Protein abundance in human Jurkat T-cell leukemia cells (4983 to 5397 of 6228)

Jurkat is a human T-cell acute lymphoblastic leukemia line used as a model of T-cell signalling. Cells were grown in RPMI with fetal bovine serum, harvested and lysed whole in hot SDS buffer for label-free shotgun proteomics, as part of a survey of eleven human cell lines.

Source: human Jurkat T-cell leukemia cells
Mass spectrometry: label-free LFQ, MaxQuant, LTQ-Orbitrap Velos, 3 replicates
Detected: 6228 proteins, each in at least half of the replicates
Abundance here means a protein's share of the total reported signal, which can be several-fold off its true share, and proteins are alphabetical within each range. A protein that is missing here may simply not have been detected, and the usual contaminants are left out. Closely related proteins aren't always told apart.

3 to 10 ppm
AADAT (Kynurenine/alpha-aminoadipate aminotransferase, mitochondrial) [Q8N5Z0]
ABCB6 (ATP-binding cassette sub-family B member 6) [Q9NP58]
ABCD1 (ATP-binding cassette sub-family D member 1) [P33897]
ACBD7 (Acyl-CoA-binding domain-containing protein 7) [Q8N6N7]
ACP2 (Lysosomal acid phosphatase) [P11117]
ACTR5 (Actin-related protein 5) [Q9H9F9]
ADD2 (Beta-adducin) [P35612]
AFG1L (AFG1-like ATPase) [Q8WV93]
AGGF1 (Angiogenic factor with G patch and FHA domains 1) [Q8N302]
AGTPBP1 (Cytosolic carboxypeptidase 1) [Q9UPW5]
AIDA (Axin interactor, dorsalization-associated protein) [Q96BJ3]
AKAP1 (A-kinase anchor protein 1, mitochondrial) [Q92667]
ALG11 (GDP-Man:Man(3)GlcNAc(2)-PP-Dol alpha-1,2-mannosyltransferase) [Q2TAA5]
ALKBH7 (Alpha-ketoglutarate-dependent dioxygenase alkB homolog 7, mitochondrial) [Q9BT30]
ALKBH8 (tRNA (carboxymethyluridine(34)-5-O)-methyltransferase ALKBH8) [Q96BT7]
AMDHD2 (N-acetylglucosamine-6-phosphate deacetylase) [Q9Y303]
AMMECR1 (Nuclear protein AMMECR1) [Q9Y4X0]
ANKRD11 (Ankyrin repeat domain-containing protein 11) [Q6UB99]
ANKRD50 (Ankyrin repeat domain-containing protein 50) [Q9ULJ7]
ANKRD54 (Ankyrin repeat domain-containing protein 54) [Q6NXT1]
ANO10 (Anoctamin-10) [Q9NW15]
ANTXR2 (Anthrax toxin receptor 2) [P58335]
AP1M2 (AP-1 complex subunit mu-2) [Q9Y6Q5]
AP3M2 (AP-3 complex subunit mu-2) [P53677]
AP4S1 (AP-4 complex subunit sigma-1) [Q9Y587]
APOBEC3C (DNA dC->dU-editing enzyme APOBEC-3C) [Q9NRW3]
ARFGEF3 (Brefeldin A-inhibited guanine nucleotide-exchange protein 3) [Q5TH69]
ARGLU1 (Arginine and glutamate-rich protein 1) [Q9NWB6]
ARHGAP12 (Rho GTPase-activating protein 12) [Q8IWW6]
ARHGAP29 (Rho GTPase-activating protein 29) [Q52LW3]
ARHGEF12 (Rho guanine nucleotide exchange factor 12) [Q9NZN5]
ARID3A (AT-rich interactive domain-containing protein 3A) [Q99856]
ARMC9 (LisH domain-containing protein ARMC9) [Q7Z3E5]
ARMCX3 (Armadillo repeat-containing X-linked protein 3) [Q9UH62]
ARMH3 (Armadillo-like helical domain-containing protein 3) [Q5T2E6]
ASB3 (Ankyrin repeat and SOCS box protein 3) [Q9Y575]
ATAD5 (ATPase family AAA domain-containing protein 5) [Q96QE3]
ATG101 (Autophagy-related protein 101) [Q9BSB4]
ATG4A (Cysteine protease ATG4A) [Q8WYN0]
ATP11A (Phospholipid-transporting ATPase IH) [P98196]
B4DRA4 (Protein CUSTOS)
B4GAT1 (Beta-1,4-glucuronyltransferase 1) [O43505]
BARD1 (BRCA1-associated RING domain protein 1) [Q99728]
BCKDK (Branched-chain alpha-ketoacid dehydrogenase kinase) [O14874]
BIRC2 (Baculoviral IAP repeat-containing protein 2) [Q13490]
BLOC1S6 (Biogenesis of lysosome-related organelles complex 1 subunit 6) [Q9UL45]
BLTP2 (Bridge-like lipid transfer protein family member 2) [Q14667]
BORCS6 (BLOC-1-related complex subunit 6) [Q96GS4]
BRF1 (Transcription factor IIIB 90 kDa subunit) [Q92994]
BRIP1 (Fanconi anemia group J protein) [Q9BX63]
BRPF1 (Peregrin) [P55201]
C15orf40 (UPF0235 protein C15orf40) [Q8WUR7]
C9J0X9
C9JQM5
CASC3 (Protein CASC3) [O15234]
CASKIN2 (Caskin-2) [Q8WXE0]
CBS (Cystathionine beta-synthase) [P35520]
CBX2 (Chromobox protein homolog 2) [Q14781]
CCDC102A (Coiled-coil domain-containing protein 102A) [Q96A19]
CCDC43 (Coiled-coil domain-containing protein 43) [Q96MW1]
CCDC86 (Coiled-coil domain-containing protein 86) [Q9H6F5]
CCNA2 (Cyclin-A2) [P20248]
CD276 (CD276 antigen) [Q5ZPR3]
CD46 (Membrane cofactor protein) [P15529]
CDAN1 (Codanin-1) [Q8IWY9]
CDC26 (Anaphase-promoting complex subunit CDC26) [Q8NHZ8]
CDCA2 (Cell division cycle-associated protein 2) [Q69YH5]
CDIN1 (CDAN1-interacting nuclease 1) [Q9Y2V0]
CDYL (Chromodomain Y-like protein) [Q9Y232]
CEP78 (Centrosomal protein of 78 kDa) [Q5JTW2]
CHD6 (Chromodomain-helicase-DNA-binding protein 6) [Q8TD26]
CHD7 (Chromodomain-helicase-DNA-binding protein 7) [Q9P2D1]
CLCN6 (H(+)/Cl(-) exchange transporter 6) [P51797]
CLIP2 (CAP-Gly domain-containing linker protein 2) [Q9UDT6]
CLSPN (Claspin) [Q9HAW4]
CLTCL1 (Clathrin heavy chain 2) [P53675]
CMIP (C-Maf-inducing protein) [Q8IY22]
CNTN1 (Contactin-1) [Q12860]
COMMD5 (COMM domain-containing protein 5) [Q9GZQ3]
COMMD7 (COMM domain-containing protein 7) [Q86VX2]
COPS7A (COP9 signalosome complex subunit 7a) [Q9UBW8]
COQ8A (Atypical kinase COQ8A, mitochondrial) [Q8NI60]
COX16 (Cytochrome c oxidase assembly protein COX16 homolog, mitochondrial) [Q9P0S2]
COX7A2L (Cytochrome c oxidase subunit 7A2-like, mitochondrial) [O14548]
CREG1 (Protein CREG1) [O75629]
CRYZL1 (Quinone oxidoreductase-like protein 1) [O95825]
CTIF (CBP80/20-dependent translation initiation factor) [O43310]
CTPS2 (CTP synthase 2) [Q9NRF8]
CXADR (Coxsackievirus and adenovirus receptor) [P78310]
CYTH3 (Cytohesin-3) [O43739]
D2HGDH (D-2-hydroxyglutarate dehydrogenase, mitochondrial) [Q8N465]
DCAF16 (DDB1- and CUL4-associated factor 16) [Q9NXF7]
DDA1 (DET1- and DDB1-associated protein 1) [Q9BW61]
DECR2 (Peroxisomal 2,4-dienoyl-CoA reductase [(3E)-enoyl-CoA-producing]) [Q9NUI1]
DESI1 (Desumoylating isopeptidase 1) [Q6ICB0]
DGKE (Diacylglycerol kinase epsilon) [P52429]
DHRS7B (Dehydrogenase/reductase SDR family member 7B) [Q6IAN0]
DMAC2 (Distal membrane-arm assembly complex protein 2) [Q9NW81]
DMD (Dystrophin) [P11532]
DNAJC6 (Auxilin) [O75061]
DNAL1 (Dynein axonemal light chain 1) [Q4LDG9]
DNMT3B (DNA (cytosine-5)-methyltransferase 3B) [Q9UBC3]
DOCK4 (Dedicator of cytokinesis protein 4) [Q8N1I0]
DOCK6 (Dedicator of cytokinesis protein 6) [Q96HP0]
DOLPP1 (Dolichyldiphosphatase 1) [Q86YN1]
DPAGT1 (UDP-N-acetylglucosamine--dolichyl-phosphate N-acetylglucosaminephosphotransferase) [Q9H3H5]
DROSHA (Ribonuclease 3) [Q9NRR4]
DUS2 (tRNA-dihydrouridine(20) synthase [NAD(P)+]-like) [Q9NX74]
DUSP23 (Dual specificity protein phosphatase 23) [Q9BVJ7]
DYNC2H1 (Cytoplasmic dynein 2 heavy chain 1) [Q8NCM8]
ECD (Protein ecdysoneless homolog) [O95905]
ECE1 (Endothelin-converting enzyme 1) [P42892]
ECE2 (Endothelin-converting enzyme 2) [O60344]
EEIG2 (EEIG family member 2) [Q5T8I3]
EGLN1 (Egl nine homolog 1) [Q9GZT9]
ERMP1 (Endoplasmic reticulum metallopeptidase 1) [Q7Z2K6]
EVPL (Envoplakin) [Q92817]
FAM118A (Protein FAM118A) [Q9NWS6]
FAM193A (Protein FAM193A) [P78312]
FAM83H (Protein FAM83H) [Q6ZRV2]
FASTKD1/GTPBP3 (FAST kinase domain-containing protein 1, mitochondrial) [Q53R41]
FBXO11 (F-box only protein 11) [Q86XK2]
FBXO30 (F-box only protein 30) [Q8TB52]
FBXO6 (F-box only protein 6) [Q9NRD1]
FCHSD2 (F-BAR and double SH3 domains protein 2) [O94868]
FEM1B (Protein fem-1 homolog B) [Q9UK73]
FERMT1 (Fermitin family homolog 1) [Q9BQL6]
FKBP11 (Peptidyl-prolyl cis-trans isomerase FKBP11) [Q9NYL4]
FN3K (Fructosamine-3-kinase) [Q9H479]
FPGT (Fucose-1-phosphate guanylyltransferase) [O14772]
GALK2 (N-acetylgalactosamine kinase) [Q01415]
GBA1 (Lysosomal acid glucosylceramidase) [P04062]
GOLIM4 (Golgi integral membrane protein 4) [O00461]
GOLM2 (Protein GOLM2) [Q6P4E1]
GPAA1 (GPI-anchor transamidase component GPAA1) [O43292]
GPALPP1 (GPALPP motifs-containing protein 1) [Q8IXQ4]
GPAT4 (Glycerol-3-phosphate acyltransferase 4) [Q86UL3]
GPATCH4 (G patch domain-containing protein 4) [Q5T3I0]
GRK5 (G protein-coupled receptor kinase 5) [P34947]
GTF2H3 (General transcription factor IIH subunit 3) [Q13889]
GZMA (Granzyme A) [P12544]
HACD2 (Very-long-chain (3R)-3-hydroxyacyl-CoA dehydratase 2) [Q6Y1H2]
HAUS8 (HAUS augmin-like complex subunit 8) [Q9BT25]
HDAC10 (Polyamine deacetylase HDAC10) [Q969S8]
HELB (DNA helicase B) [Q8NG08]
HEPH (Hephaestin) [Q9BQS7]
HJURP (Holliday junction recognition protein) [Q8NCD3]
HMG20B (SWI/SNF-related matrix-associated actin-dependent regulator of chromatin subfamily E member 1-related) [Q9P0W2]
HMGN2 (Non-histone chromosomal protein HMG-17) [P05204]
HOOK2 (Protein Hook homolog 2) [Q96ED9]
HPS3 (BLOC-2 complex member HPS3) [Q969F9]
HPS5 (BLOC-2 complex member HPS5) [Q9UPZ3]
HPS6 (BLOC-2 complex member HPS6) [Q86YV9]
HSD17B8 ((3R)-3-hydroxyacyl-CoA dehydrogenase) [Q92506]
HSPG2 (Basement membrane-specific heparan sulfate proteoglycan core protein) [P98160]
IBTK (Inhibitor of Bruton tyrosine kinase) [Q9P2D0]
IFT57 (Intraflagellar transport protein 57 homolog) [Q9NWB7]
IGSF3 (Immunoglobulin superfamily member 3) [O75054]
ILRUN (Protein ILRUN) [Q9H6K1]
ING5 (Inhibitor of growth protein 5) [Q8WYH8]
INPP5A (Inositol polyphosphate-5-phosphatase A) [Q14642]
INPP5D (Phosphatidylinositol 3,4,5-trisphosphate 5-phosphatase 1) [Q92835]
ITFG2 (KICSTOR complex protein ITFG2) [Q969R8]
JMJD7/PLA2G4B (Bifunctional peptidase and (3S)-lysyl hydroxylase JMJD7) [P0C870]
KDM6A (Lysine-specific demethylase 6A) [O15550]
KIAA0415 (KIAA0415 gene product) [A4D1Z4]
KIAA1143 (Uncharacterized protein KIAA1143) [Q96AT1]
KIAA2013 (Uncharacterized protein KIAA2013) [Q8IYS2]
KIF16B (Kinesin-like protein KIF16B) [Q96L93]
KIF1A (Kinesin-like protein KIF1A) [Q12756]
KLHL7 (Kelch-like protein 7) [Q8IXQ5]
L3MBTL2 (Lethal(3)malignant brain tumor-like protein 2) [Q969R5]
LARP1B (La-related protein 1B) [Q659C4]
LARP4 (La-related protein 4) [Q71RC2]
LATS1 (Serine/threonine-protein kinase LATS1) [O95835]
LCMT2 (tRNA wybutosine-synthesizing protein 4) [O60294]
LDB1 (LIM domain-binding protein 1) [Q86U70]
LDLR (Low-density lipoprotein receptor) [P01130]
LGALS3 (Galectin-3) [P17931]
LIPT2 (Octanoyl-[acyl-carrier-protein]:protein N-octanoyltransferase LIPT2, mitochondrial) [A6NK58]
LMF2 (Lipase maturation factor 2) [Q9BU23]
LPCAT2 (Lysophosphatidylcholine acyltransferase 2) [Q7L5N7]
MALSU1 (Mitochondrial assembly of ribosomal large subunit protein 1) [Q96EH3]
MAP3K7 (Mitogen-activated protein kinase kinase kinase 7) [O43318]
MAP9 (Microtubule-associated protein 9) [Q49MG5]
MAPK12 (Mitogen-activated protein kinase 12) [P53778]
MAPKBP1 (Mitogen-activated protein kinase-binding protein 1) [O60336]
MAT1A (S-adenosylmethionine synthase isoform type-1) [Q00266]
MB21D2 (Nucleotidyltransferase MB21D2) [Q8IYB1]
MED22 (Mediator of RNA polymerase II transcription subunit 22) [Q15528]
MED31 (Mediator of RNA polymerase II transcription subunit 31) [Q9Y3C7]
MED6 (Mediator of RNA polymerase II transcription subunit 6) [O75586]
MELK (Maternal embryonic leucine zipper kinase) [Q14680]
METTL26 (Methyltransferase-like 26) [Q96S19]
METTL9 (Protein-L-histidine N-pros-methyltransferase) [Q9H1A3]
MICAL3 ([F-actin]-monooxygenase MICAL3) [Q7RTP6]
MICOS10 (MICOS complex subunit MIC10) [Q5TGZ0]
MLST8 (Target of rapamycin complex subunit LST8) [Q9BVC4]
MRPL14 (Large ribosomal subunit protein uL14m) [Q6P1L8]
MRPL16 (Large ribosomal subunit protein uL16m) [Q9NX20]
MRPL18 (Large ribosomal subunit protein uL18m) [Q9H0U6]
MRPL2 (Large ribosomal subunit protein uL2m) [Q5T653]
MRPL23 (Large ribosomal subunit protein uL23m) [Q16540]
MRPL32 (Large ribosomal subunit protein bL32m) [Q9BYC8]
MRPL35 (Large ribosomal subunit protein bL35m) [Q9NZE8]
MRPL43 (Large ribosomal subunit protein mL43) [Q8N983]
MRPL48 (Large ribosomal subunit protein mL48) [Q96GC5]
MRPL55 (Large ribosomal subunit protein mL55) [Q7Z7F7]
MRPS12 (Small ribosomal subunit protein uS12m) [O15235]
MRRF (Ribosome-recycling factor, mitochondrial) [Q96E11]
MRS2 (Magnesium transporter MRS2 homolog, mitochondrial) [Q9HD23]
MSL1 (Male-specific lethal 1 homolog) [Q68DK7]
MSRA (Mitochondrial peptide methionine sulfoxide reductase) [Q9UJ68]
MT-CO1 (Cytochrome c oxidase subunit 1) [P00395]
MTERF3 (Transcription termination factor 3, mitochondrial) [Q96E29]
MTHFR (Methylenetetrahydrofolate reductase (NADPH)) [P42898]
MYL4 (Myosin light chain 4) [P12829]
NADSYN1 (Glutamine-dependent NAD(+) synthetase) [Q6IA69]
NAGA (Alpha-N-acetylgalactosaminidase) [P17050]
NAPRT (Nicotinate phosphoribosyltransferase) [Q6XQN6]
NDUFAF6 (NADH dehydrogenase (ubiquinone) complex I, assembly factor 6) [Q330K2]
NDUFV3 (NADH dehydrogenase [ubiquinone] flavoprotein 3, mitochondrial) [P56181]
NECAP1 (Adaptin ear-binding coat-associated protein 1) [Q8NC96]
NEMP1 (Nuclear envelope integral membrane protein 1) [O14524]
NEPRO (Nucleolus and neural progenitor protein) [Q6NW34]
NFATC2IP (NFATC2-interacting protein) [Q8NCF5]
NFIC (Nuclear factor 1 C-type) [P08651]
NFU1 (NFU1 iron-sulfur cluster scaffold homolog, mitochondrial) [Q9UMS0]
NHERF2 (Na(+)/H(+) exchange regulatory cofactor NHE-RF2) [Q15599]
NIN (Ninein) [Q8N4C6]
NPEPL1 (Probable aminopeptidase NPEPL1) [Q8NDH3]
NRP2 (Neuropilin-2) [O60462]
NSA2 (Ribosome biogenesis protein NSA2 homolog) [O95478]
NT5DC3 (5'-nucleotidase domain-containing protein 3) [Q86UY8]
NUDT14 (Uridine diphosphate glucose pyrophosphatase NUDT14) [O95848]
NUP42 (Nucleoporin NUP42) [O15504]
NXT1 (NTF2-related export protein 1) [Q9UKK6]
OCC1 (Overexpressed in colon carcinoma 1 protein) [Q8TAD7]
OCIAD1 (OCIA domain-containing protein 1) [Q9NX40]
OCRL (Inositol polyphosphate 5-phosphatase OCRL) [Q01968]
OIP5 (Protein Mis18-beta) [O43482]
ORMDL2 (ORM1-like protein 2) [Q53FV1]
ORMDL3 (ORM1-like protein 3) [Q8N138]
OSCP1 (Protein OSCP1) [Q8WVF1]
OTUD4 (OTU domain-containing protein 4) [Q01804]
OTUD7B (OTU domain-containing protein 7B) [Q6GQQ9]
OVCA2 (Esterase OVCA2) [Q8WZ82]
PAN3 (PAN2-PAN3 deadenylation complex subunit PAN3) [Q58A45]
PARP10 (Protein mono-ADP-ribosyltransferase PARP10) [Q53GL7]
PARP14 (Protein mono-ADP-ribosyltransferase PARP14) [Q460N5]
PATJ (InaD-like protein) [Q8NI35]
PATZ1 (POZ-, AT hook-, and zinc finger-containing protein 1) [Q9HBE1]
PDK2 ([Pyruvate dehydrogenase (acetyl-transferring)] kinase isozyme 2, mitochondrial) [Q15119]
PECR (Peroxisomal trans-2-enoyl-CoA reductase) [Q9BY49]
PEX12 (Peroxisome assembly protein 12) [O00623]
PEX16 (Peroxisomal membrane protein PEX16) [Q9Y5Y5]
PFKFB3 (6-phosphofructo-2-kinase/fructose-2,6-bisphosphatase 3) [Q16875]
PHACTR4 (Phosphatase and actin regulator 4) [Q8IZ21]
PHF14 (PHD finger protein 14) [O94880]
PIP4P1 (Type 1 phosphatidylinositol 4,5-bisphosphate 4-phosphatase) [Q86T03]
PLCD1 (1-phosphatidylinositol 4,5-bisphosphate phosphodiesterase delta-1) [P51178]
PLCH1 (1-phosphatidylinositol 4,5-bisphosphate phosphodiesterase eta-1) [Q4KWH8]
PLEKHG3 (Pleckstrin homology domain-containing family G member 3) [A1L390]
PLSCR1 (Phospholipid scramblase 1) [O15162]
PNISR (Arginine/serine-rich protein PNISR) [Q8TF01]
POGLUT2 (Protein O-glucosyltransferase 2) [Q6UW63]
POLG2 (DNA polymerase subunit gamma-2) [Q9UHN1]
POLR2J/POLR2J2/POLR2J3 (DNA-directed RNA polymerase II subunit RPB11-a) [P52435]
POLR3F (DNA-directed RNA polymerase III subunit RPC6) [Q9H1D9]
POMGNT1 (Protein O-linked-mannose beta-1,2-N-acetylglucosaminyltransferase 1) [Q8WZA1]
POMK (Protein O-mannose kinase) [Q9H5K3]
PPP1R37 (Protein phosphatase 1 regulatory subunit 37) [O75864]
PPP3CB (Serine/threonine-protein phosphatase 2B catalytic subunit beta isoform) [P16298]
PRKAR1B (cAMP-dependent protein kinase type I-beta regulatory subunit) [P31321]
PRKRIP1 (PRKR-interacting protein 1) [Q9H875]
PTDSS2 (Phosphatidylserine synthase 2) [Q9BVG9]
PTPN13 (Tyrosine-protein phosphatase non-receptor type 13) [Q12923]
PTPN9 (Tyrosine-protein phosphatase non-receptor type 9) [P43378]
RAB13 (Ras-related protein Rab-13) [P51153]
RAB37 (Ras-related protein Rab-37) [Q96AX2]
RABIF (Guanine nucleotide exchange factor MSS4) [P47224]
RAD51C (DNA repair protein RAD51 homolog 3) [O43502]
RALGPS2 (Ras-specific guanine nucleotide-releasing factor RalGPS2) [Q86X27]
RANBP6 (Ran-binding protein 6) [O60518]
RAPGEF1 (Rap guanine nucleotide exchange factor 1) [Q13905]
RBCK1 (RanBP-type and C3HC4-type zinc finger-containing protein 1) [Q9BYM8]
RBKS (Ribokinase) [Q9H477]
RBM33 (RNA-binding protein 33) [Q96EV2]
RBM4B (RNA-binding protein 4B) [Q9BQ04]
RCC1L (RCC1-like G exchanging factor-like protein) [Q96I51]
RCCD1 (RCC1 domain-containing protein 1) [A6NED2]
RCE1 (CAAX prenyl protease 2) [Q9Y256]
RCHY1 (RING finger and CHY zinc finger domain-containing protein 1) [Q96PM5]
RETREG2 (Reticulophagy regulator 2) [Q8NC44]
RFX5 (DNA-binding protein RFX5) [P48382]
RFX7 (DNA-binding protein RFX7) [Q2KHR2]
RNASEL (2-5A-dependent ribonuclease) [Q05823]
RNF149 (E3 ubiquitin-protein ligase RNF149) [Q8NC42]
RNF169 (E3 ubiquitin-protein ligase RNF169) [Q8NCN4]
RNF2 (E3 ubiquitin-protein ligase RING2) [Q99496]
ROMO1 (Reactive oxygen species modulator 1) [P60602]
RP5-1042K10.7-008 (Trinucleotide repeat containing 6B) [B7ZB91]
RP9 (Retinitis pigmentosa 9 protein) [Q8TA86]
RPL37 (Large ribosomal subunit protein eL37) [P61927]
RRM2B (Ribonucleoside-diphosphate reductase subunit M2 B) [Q7LG56]
S100A14 (Protein S100-A14) [Q9HCY8]
SAMD4B (Protein Smaug homolog 2) [Q5PRF9]
SCO1 (Protein SCO1 homolog, mitochondrial) [O75880]
SCRN2 (Secernin-2) [Q96FV2]
SEC14L2 (Putative uncharacterized protein SEC14L2) [C9JFZ3]
SEMA7A (Semaphorin-7A) [O75326]
SERINC1 (Serine incorporator 1) [Q9NRX5]
SERINC3 (Serine incorporator 3) [Q13530]
SFR1 (Swi5-dependent recombination DNA repair protein 1 homolog) [Q86XK3]
SIAE (Sialate O-acetylesterase) [Q9HAT2]
SKA2 (Spindle and kinetochore-associated protein 2) [Q8WVK7]
SLC12A9 (Solute carrier family 12 member 9) [Q9BXP2]
SLC25A21 (Mitochondrial 2-oxodicarboxylate carrier) [Q9BQT8]
SLC2A3/SLC2A14 (Solute carrier family 2, facilitated glucose transporter member 3) [P11169]
SLC38A9 (Neutral amino acid transporter 9) [Q8NBW4]
SLC39A14 (Metal cation symporter ZIP14) [Q15043]
SLC5A3 (Sodium/myo-inositol cotransporter) [P53794]
SLC5A6 (Sodium-dependent multivitamin transporter) [Q9Y289]
SLC9A6 (Sodium/hydrogen exchanger 6) [Q92581]
SMARCA1 (SWI/SNF-related matrix-associated actin-dependent regulator of chromatin subfamily A member 1) [P28370]
SMN1 (Survival motor neuron protein) [Q16637]
SMTN (Smoothelin) [P53814]
SNX14 (Sorting nexin-14) [Q9Y5W7]
SOS1 (Son of sevenless homolog 1) [Q07889]
SP1 (Transcription factor Sp1) [P08047]
SP110 (Sp110 nuclear body protein) [Q9HB58]
SPECC1 (Cytospin-B) [Q5M775]
SPECC1L (Cytospin-A) [Q69YQ0]
SSH2 (Protein phosphatase Slingshot homolog 2) [Q76I76]
ST7 (Suppressor of tumorigenicity 7 protein) [Q9NRC1]
STEAP2 (Metalloreductase STEAP2) [Q8NFT2]
STEEP1 (STING ER exit protein) [Q9H5V9]
STRN4 (Striatin-4) [Q9NRL3]
STX3 (Syntaxin-3) [Q13277]
SUFU (Suppressor of fused homolog) [Q9UMX1]
SUPT20H (Transcription factor SPT20 homolog) [Q8NEM7]
SURF1 (Surfeit locus protein 1) [Q15526]
SYNGR2 (Synaptogyrin-2) [O43760]
SYVN1 (E3 ubiquitin-protein ligase synoviolin) [Q86TM6]
TADA3 (Transcriptional adapter 3) [O75528]
TAF1 (Transcription initiation factor TFIID subunit 1) [P21675]
TAF3 (Transcription initiation factor TFIID subunit 3) [Q5VWG9]
TAF6L (TAF6-like RNA polymerase II p300/CBP-associated factor-associated factor 65 kDa subunit 6L) [Q9Y6J9]
TAX1BP1 (Tax1-binding protein 1) [Q86VP1]
TBPL1 (TATA box-binding protein-like 1) [P62380]
TCF3 (Transcription factor E2-alpha) [P15923]
TCHP (Trichoplein keratin filament-binding protein) [Q9BT92]
TDRD3 (Tudor domain-containing protein 3) [Q9H7E2]
TEFM (Transcription elongation factor, mitochondrial) [Q96QE5]
THG1L (Probable tRNA(His) guanylyltransferase) [Q9NWX6]
THTPA (Thiamine-triphosphatase) [Q9BU02]
TJAP1 (Tight junction-associated protein 1) [Q5JTD0]
TK2 (Thymidine kinase 2, mitochondrial) [O00142]
TM6SF1 (Transmembrane 6 superfamily member 1) [Q9BZW5]
TMBIM6 (Bax inhibitor 1) [P55061]
TMCO1 (Calcium load-activated calcium channel) [Q9UM00]
TMEM161A (Transmembrane protein 161A) [Q9NX61]
TMEM209 (Transmembrane protein 209) [Q96SK2]
TMEM230 (Transmembrane protein 230) [Q96A57]
TMEM245 (Transmembrane protein 245) [Q9H330]
TMEM263 (Transmembrane protein 263) [Q8WUH6]
TMEM63B (Mechanosensitive cation channel TMEM63B) [Q5T3F8]
TMEM9 (Proton-transporting V-type ATPase complex assembly regulator TMEM9) [Q9P0T7]
TMTC3 (Protein O-mannosyl-transferase TMTC3) [Q6ZXV5]
TMUB2 (Transmembrane and ubiquitin-like domain-containing protein 2) [Q71RG4]
TOM1L2 (TOM1-like protein 2) [Q6ZVM7]
TPD52L1 (Tumor protein D53) [Q16890]
TPRG1L (Tumor protein p63-regulated gene 1-like protein) [Q5T0D9]
TRAF4 (TNF receptor-associated factor 4) [Q9BUZ4]
TRAF7 (E3 ubiquitin-protein ligase TRAF7) [Q6Q0C0]
TRAPPC5 (Trafficking protein particle complex subunit 5) [Q8IUR0]
TRIM26 (Tripartite motif-containing protein 26) [Q12899]
TRMU (Mitochondrial tRNA-specific 2-thiouridylase 1) [O75648]
TSEN34 (tRNA-splicing endonuclease subunit Sen34) [Q9BSV6]
TTC13 (Tetratricopeptide repeat protein 13) [Q8NBP0]
TTPAL (Alpha-tocopherol transfer protein-like) [Q9BTX7]
TUBA8 (Tubulin alpha-8 chain) [Q9NY65]
TXNDC15 (Thioredoxin domain-containing protein 15) [Q96J42]
TYMP (Thymidine phosphorylase) [P19971]
TYSND1 (Peroxisomal leader peptide-processing protease) [Q2T9J0]
TYW1/TYW1B (S-adenosyl-L-methionine-dependent tRNA 4-demethylwyosine synthase TYW1) [Q9NV66]
TYW5 (tRNA wybutosine-synthesizing protein 5) [A2RUC4]
UACA (Uveal autoantigen with coiled-coil domains and ankyrin repeats) [Q9BZF9]
UBA7 (Ubiquitin-like modifier-activating enzyme 7) [P41226]
UBAP1 (Ubiquitin-associated protein 1) [Q9NZ09]
UBASH3A (Ubiquitin-associated and SH3 domain-containing protein A) [P57075]
UBE2L6 (Ubiquitin/ISG15-conjugating enzyme E2 L6) [O14933]
UBE2Z (Ubiquitin-conjugating enzyme E2 Z) [Q9H832]
UBN1 (Ubinuclein-1) [Q9NPG3]
UBQLN4 (Ubiquilin-4) [Q9NRR5]
UBTD1 (Ubiquitin domain-containing protein 1) [Q9HAC8]
UNC13B (Protein unc-13 homolog B) [O14795]
UQCC4 (Ubiquinol-cytochrome c reductase complex assembly factor 4) [Q4G0I0]
UQCRQ (Cytochrome b-c1 complex subunit 8) [O14949]
USP40 (Ubiquitin carboxyl-terminal hydrolase 40) [Q9NVE5]
VANGL1 (Vang-like protein 1) [Q8TAA9]
VEZF1 (Vascular endothelial zinc finger 1) [Q14119]
WASHC3 (WASH complex subunit 3) [Q9Y3C0]
WASL (Actin nucleation-promoting factor WASL) [O00401]
WDR91 (WD repeat-containing protein 91) [A4D1P6]
WFS1 (Wolframin) [O76024]
WIPF1 (WAS/WASL-interacting protein family member 1) [O43516]
YIPF3 (Protein YIPF3) [Q9GZM5]
YPEL5 (Protein yippee-like 5) [P62699]
ZBED1 (E3 SUMO-protein ligase ZBED1) [O96006]
ZDHHC13 (Palmitoyltransferase ZDHHC13) [Q8IUH4]
ZDHHC6 (Palmitoyltransferase ZDHHC6) [Q9H6R6]
ZMIZ1 (Zinc finger MIZ domain-containing protein 1) [Q9ULJ6]
ZNF511 (Zinc finger protein 511) [Q8NB15]
ZYG11B (Protein zyg-11 homolog B) [Q9C0D3]